# TGGT1_291960 (Rhoptry kinase family protein ROP40 (Incomplete catalytic triad)) in Toxoplasma gondii

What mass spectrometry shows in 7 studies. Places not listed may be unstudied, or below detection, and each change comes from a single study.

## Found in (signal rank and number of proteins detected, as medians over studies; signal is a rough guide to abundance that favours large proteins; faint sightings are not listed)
tachyzoites: rank 89 of 4400 (3 studies, 52 to 130)
cultured cells: rank 91 of 2600 (1 study)

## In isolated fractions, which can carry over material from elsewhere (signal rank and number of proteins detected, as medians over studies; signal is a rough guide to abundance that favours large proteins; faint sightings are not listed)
tachyzoites, secreted proteins: rank 42 of 610 (1 study)
tachyzoites, vesicle-depleted supernatant: rank 40 of 510 (1 study)
tachyzoites, cytoskeleton: rank 160 of 980 (1 study)

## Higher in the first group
Toxoplasma gondii infection vs uninfected — cultured human cells — quantified only in infected (n=6)